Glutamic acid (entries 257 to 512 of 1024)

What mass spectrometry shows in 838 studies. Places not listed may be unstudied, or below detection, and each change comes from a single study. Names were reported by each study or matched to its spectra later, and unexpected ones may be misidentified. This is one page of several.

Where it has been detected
prostate (Homo sapiens); 1 study
bone marrow plasma (Homo sapiens); 1 study
pancreatic cyst fluid (Homo sapiens); 1 study
lung fibroblasts (Homo sapiens); 1 study
muscle (Homo sapiens); 1 study
DIPG cells (Homo sapiens); 1 study
HepG2 cells (Homo sapiens); 1 study
AML cell lines (Homo sapiens); 1 study
B-cell ALL cell lines (Homo sapiens); 1 study
B-cell lymphoma cell lines (Homo sapiens); 1 study
CML cell lines (Homo sapiens); 1 study
Ewing sarcoma cell lines (Homo sapiens); 1 study
T-cell ALL cell lines (Homo sapiens); 1 study
T-cell lymphoma cell lines (Homo sapiens); 1 study
bile duct cancer cell lines (Homo sapiens); 1 study
chondrosarcoma cell lines (Homo sapiens); 1 study
colorectal cancer cell lines (Homo sapiens); 1 study
endometrial cancer cell lines (Homo sapiens); 1 study
esophageal cancer cell lines (Homo sapiens); 1 study
giant cell tumor cells (Homo sapiens); 1 study
other leukemia cell lines (Homo sapiens); 1 study
NSCLC cell lines (Homo sapiens); 1 study
small cell lung cancer cells (Homo sapiens); 1 study
Burkitt lymphoma cell lines (Homo sapiens); 1 study
diffuse large B-cell lymphoma cell lines (Homo sapiens); 1 study
Hodgkin lymphoma cell lines (Homo sapiens); 1 study
medulloblastoma cell lines (Homo sapiens); 1 study
melanoma cell lines (Homo sapiens); 1 study
mesothelioma cell lines (Homo sapiens); 1 study
neuroblastoma cell lines (Homo sapiens); 1 study
osteosarcoma cell lines (Homo sapiens); 1 study
ovarian cancer cell lines (Homo sapiens); 1 study
pancreatic cancer cell lines (Homo sapiens); 1 study
skin fibroblasts (Homo sapiens); 1 study
cord blood plasma (Homo sapiens); 1 study
foreskin (Homo sapiens); 1 study
HTR-8/SVneo cells (Homo sapiens); 1 study
blood serum (Homo sapiens with Plasmodium falciparum); 1 study
fibroblasts (Homo sapiens); 1 study
OVCAR-8 cells (Homo sapiens); 1 study
NCI/ADR-RES cells (Homo sapiens); 1 study
jejunum lumen (Homo sapiens); 1 study
8988T cells (Homo sapiens); 1 study
melanoma xenograft tumor (Homo sapiens with Mus musculus); 1 study
blood platelets (Homo sapiens); 1 study
induced pluripotent stem cells (Homo sapiens); 1 study
lung progenitor cells (Homo sapiens); 1 study
HK-2 cells (Homo sapiens); 1 study
786-M1A cells (Homo sapiens); 1 study
786-M2A cells (Homo sapiens); 1 study
HOG cells (Homo sapiens); 1 study
brain organoids (Homo sapiens); 1 study
monocyte-derived macrophages (Homo sapiens); 1 study
monocyte-derived macrophages (Homo sapiens with Leishmania donovani); 1 study
midbrain organoids (Homo sapiens); 1 study
intestinal lumen (Homo sapiens); 1 study
neutrophils (Homo sapiens); 1 study
thyroid (Homo sapiens); 1 study
hPSC-derived Schwann cells (Homo sapiens); 1 study
fallopian tube epithelial cells (Homo sapiens); 1 study
ovarian cancer cells (Homo sapiens); 1 study
BIN-67 cells (Homo sapiens); 1 study
UOK262 cells (Homo sapiens); 1 study
A549 cells (Homo sapiens with Rickettsia parkeri); 1 study
kidney perfusate (Homo sapiens); 1 study
amniotic fluid (Homo sapiens); 1 study
inferior temporal gyrus (Homo sapiens); 1 study
ICC21 cells (Homo sapiens); 1 study
prostate tumor xenograft (Homo sapiens with Mus musculus); 1 study
SGBS adipocytes (Homo sapiens); 1 study
peripheral blood mononuclear cells (Homo sapiens); 1 study
tumor-associated myeloid cells (Homo sapiens); 1 study
colorectal cancer cells (Homo sapiens); 1 study
esophagus (Homo sapiens); 1 study
rectal tumor (Homo sapiens); 1 study
KURAMOCHI cells (Homo sapiens); 1 study
xenograft tumor (Homo sapiens with Mus musculus); 1 study
cortical organoids (Homo sapiens); 1 study
CD8 CAR-T cells (Homo sapiens); 1 study
primary tumor (Homo sapiens); 1 study
metastatic tumor (Homo sapiens); 1 study
tear fluid (Homo sapiens); 1 study
glioblastoma cells (Homo sapiens); 1 study
JHOC-5 cells (Homo sapiens); 1 study
skin-derived cells (Homo sapiens); 1 study
CAL-120 cells (Homo sapiens); 1 study
HCC1806 cells (Homo sapiens); 1 study
Hs 578T cells (Homo sapiens); 1 study
SUM159PT cells (Homo sapiens); 1 study
pulmonary artery smooth muscle cells (Homo sapiens); 1 study
MDA-MB-453 cells (Homo sapiens); 1 study
lymphoblastoid cells (Homo sapiens); 1 study
iPSC-derived cardiomyocytes (Homo sapiens); 1 study
articular chondrocytes (Homo sapiens); 1 study
lung tumor (Homo sapiens); 1 study
T cells (Homo sapiens); 1 study
MIA PaCa-2 cells (Homo sapiens); 1 study
iPSC-derived microglia (Homo sapiens); 1 study
red blood cells (Homo sapiens with Plasmodium falciparum); 1 study
A375-VR cells (Homo sapiens); 1 study
red blood cells (Homo sapiens with Babesia divergens); 1 study
MCF10A cells (Homo sapiens); 1 study
IMR-90 cells (Homo sapiens); 1 study
H1299 cells (Homo sapiens); 1 study
A-498 cells (Homo sapiens); 1 study
UMRC-2 cells (Homo sapiens); 1 study
UMRC-6 cells (Homo sapiens); 1 study
clear cell renal cell carcinoma (Homo sapiens); 1 study
kidney (Homo sapiens); 1 study
right atrium (Homo sapiens); 1 study
cerebral cortex (Homo sapiens); 1 study
iPSC-derived forebrain excitatory neurons (Homo sapiens); 1 study
143B cells (Homo sapiens); 1 study
143B cells (Homo sapiens with Saccharomyces cerevisiae); 1 study
NALM-6 cells (Homo sapiens); 1 study
REH cells (Homo sapiens); 1 study
PC-3 cells (Homo sapiens); 1 study
MDS-L cells (Homo sapiens); 1 study
SEM cells from CNS (Homo sapiens); 1 study
glioma stem cells (Homo sapiens); 1 study
shoot (Hordeum vulgare); 1 study
plant tissue (Ilex latifolia); 1 study
plant tissue (Illicium henryi); 1 study
plant tissue (Indigofera bungeana); 1 study
plant tissue (Juncus setchuensis); 1 study
plant tissue (Kadsura longipedunculata); 1 study
cultured cells (Lacticaseibacillus casei); 1 study
edible part (Lactuca sativa); 1 study
seed (Lens culinaris); 1 study
plant tissue (Lespedeza thunbergii subsp. formosa); 1 study
plant tissue (Lonicera japonica); 1 study
liver (Macaca fascicularis); 1 study
hepatic portal vein serum (Macaca fascicularis); 1 study
blood plasma (Macaca mulatta); 1 study
fruit (Malus domestica); 1 study
plant tissue (Manihot esculenta); 1 study
several tissues (Marchantia polymorpha); 1 study
pupa (Megachile rotundata); 1 study
gut (Mesocricetus auratus); 1 study
spleen (Mesocricetus auratus); 1 study
brain (Mesocricetus auratus); 1 study
juvenile (Metacarcinus magister); 1 study
blood plasma (Mirounga angustirostris); 1 study
plant tissue (Morella rubra); 1 study
cultured cells (Mortierella alpina); 1 study
gut (Mus musculus); 1 study
footpad (Mus musculus with Leishmania major); 1 study
eye organoids (Mus musculus); 1 study
pancreatic islets (Mus musculus); 1 study
hepatocytes (Mus musculus); 1 study
ileal contents (Mus musculus); 1 study
aorta (Mus musculus); 1 study
pulmonary artery (Mus musculus); 1 study
duodenum content (Mus musculus); 1 study
small intestinal content (Mus musculus); 1 study
brown adipocytes (Mus musculus); 1 study
intestinal contents (Mus musculus); 1 study
adrenal gland (Mus musculus); 1 study
urinary bladder (Mus musculus); 1 study
ovary (Mus musculus); 1 study
cervix (Mus musculus); 1 study
uterus (Mus musculus); 1 study
vagina (Mus musculus); 1 study
natural killer cells (Mus musculus); 1 study
large intestine (Mus musculus); 1 study
epididymal white adipose tissue (Mus musculus); 1 study
pre-B cells (Mus musculus); 1 study
lung fibroblasts (Mus musculus); 1 study
hindbrain (Mus musculus); 1 study
YA95 lymphoma cells (Mus musculus); 1 study
AGY571 cells (Mus musculus); 1 study
induced pluripotent stem cells (Mus musculus); 1 study
embryonic stem cells (Mus musculus); 1 study
feces (Mus musculus with Bacteroides acidifaciens); 1 study
feces (Mus musculus with Clostridia); 1 study
feces (Mus musculus with Escherichia coli); 1 study
NIH-3T3 cells (Mus musculus); 1 study
glioblastoma neurospheres (Mus musculus); 1 study
spinal cord (Mus musculus); 1 study
RAW264.7 cells (Mus musculus with murine norovirus 1); 1 study
nucleus accumbens (Mus musculus); 1 study
heart left ventricle (Mus musculus); 1 study
cecal contents (Mus musculus with Clostridioides difficile); 1 study
cortical astrocytes (Mus musculus); 1 study
blood serum (Mus musculus with Pseudomonas aeruginosa); 1 study
C2C12 myoblasts (Mus musculus); 1 study
anterior cortex (Mus musculus); 1 study
soft tissue sarcoma (Mus musculus); 1 study
intestinal organoids (Mus musculus); 1 study
cecal contents (Mus musculus with Bacteroides thetaiotaomicron with Clostridium sporogenes with Escherichia coli); 1 study
cecal contents (Mus musculus with Bacteroides thetaiotaomicron with Clostridium sporogenes with Escherichia coli with Clostridioides difficile); 1 study
cecal contents (Mus musculus with Bacteroides thetaiotaomicron with Collinsella aerofaciens with Eubacterium rectale with Parabacteroides distasonis with Edwardsiella tarda); 1 study
cecal contents (Mus musculus with Bacteroides thetaiotaomicron with Collinsella aerofaciens with Eubacterium rectale with Parabacteroides distasonis with Edwardsiella tarda with Clostridium sporogenes); 1 study
cecal contents (Mus musculus with Bacteroides thetaiotaomicron); 1 study
cecal contents (Mus musculus with Anaerostipes sp.); 1 study
cecal contents (Mus musculus with Citrobacter portucalensis); 1 study
feces (Mus musculus with Bacteroides thetaiotaomicron with Collinsella aerofaciens with Eubacterium rectale with Parabacteroides distasonis with Edwardsiella tarda); 1 study
feces (Mus musculus with Bacteroides thetaiotaomicron with Collinsella aerofaciens with Eubacterium rectale with Parabacteroides distasonis with Edwardsiella tarda with Clostridium sporogenes); 1 study
feces (Mus musculus with Bacteroides thetaiotaomicron); 1 study
feces (Mus musculus with Anaerostipes sp.); 1 study
feces (Mus musculus with Citrobacter portucalensis); 1 study
blood serum (Mus musculus with Bacteroides thetaiotaomicron with Collinsella aerofaciens with Eubacterium rectale with Parabacteroides distasonis with Edwardsiella tarda); 1 study
blood serum (Mus musculus with Bacteroides thetaiotaomicron with Collinsella aerofaciens with Eubacterium rectale with Parabacteroides distasonis with Edwardsiella tarda with Clostridium sporogenes); 1 study
blood serum (Mus musculus with Bacteroides thetaiotaomicron); 1 study
blood serum (Mus musculus with Clostridium sporogenes); 1 study
blood serum (Mus musculus with Citrobacter portucalensis); 1 study
urine (Mus musculus with Bacteroides thetaiotaomicron with Collinsella aerofaciens with Eubacterium rectale with Parabacteroides distasonis with Edwardsiella tarda); 1 study
urine (Mus musculus with Bacteroides thetaiotaomicron with Collinsella aerofaciens with Eubacterium rectale with Parabacteroides distasonis with Edwardsiella tarda with Clostridium sporogenes); 1 study
urine (Mus musculus with Anaerostipes sp.); 1 study
urine (Mus musculus with Citrobacter portucalensis); 1 study
blood serum (Mus musculus with Anaerostipes sp.); 1 study
blood plasma (Mus musculus with Plasmodium chabaudi); 1 study
podocytes (Mus musculus); 1 study
medulla (Mus musculus); 1 study
midbrain (Mus musculus); 1 study
olfactory bulb (Mus musculus); 1 study
pons (Mus musculus); 1 study
thalamus (Mus musculus); 1 study
basal ganglia (Mus musculus); 1 study
retinal pigment epithelium (Mus musculus); 1 study
macrophages (Mus musculus); 1 study
macrophages (Mus musculus with Homo sapiens); 1 study
peritoneal macrophages (Mus musculus with Homo sapiens); 1 study
stress erythroid progenitors (Mus musculus); 1 study
red blood cells (Mus musculus); 1 study
duodenum (Mus musculus); 1 study
skeletal muscle (tibialis anterior) (Mus musculus); 1 study
skeletal muscle (upper arm) (Mus musculus); 1 study
4T1 cells (Mus musculus); 1 study
cecum (Mus musculus with Escherichia coli); 1 study
hematopoietic stem and progenitor cells (Mus musculus); 1 study
tumor-infiltrating neutrophils (Mus musculus); 1 study
cecum (Mus musculus with microbial community); 1 study
intestinal epithelial cells (Mus musculus); 1 study
Fh1fl/fl cells (Mus musculus); 1 study
Fh1-/- cells (Mus musculus); 1 study
kidney epithelial cells (Mus musculus); 1 study
subcutaneous adipose tissue (Mus musculus); 1 study
mesenchymal stem cells (Mus musculus); 1 study
alveolar macrophages (Mus musculus); 1 study
hypothalamus neurons (Mus musculus); 1 study
lung airways (Mus musculus); 1 study
tumor-associated myeloid cells (Mus musculus); 1 study
blood CD8+ T cells (Mus musculus); 1 study
spleen and lymph node CD8+ T cells (Mus musculus); 1 study
cecal contents (Mus musculus with Eggerthella lenta); 1 study
large intestine contents (Mus musculus); 1 study
large intestine contents (Mus musculus with Eggerthella lenta); 1 study
small intestine contents (Mus musculus with Eggerthella lenta); 1 study
dorsal vagal complex (Mus musculus); 1 study
choroid plexus (Mus musculus); 1 study
peripheral blood mononuclear cells (Mus musculus); 1 study
spleen macrophages (Mus musculus); 1 study
liver macrophages (Mus musculus); 1 study
dorsal root ganglion (Mus musculus); 1 study
cultured kidney cells (Mus musculus); 1 study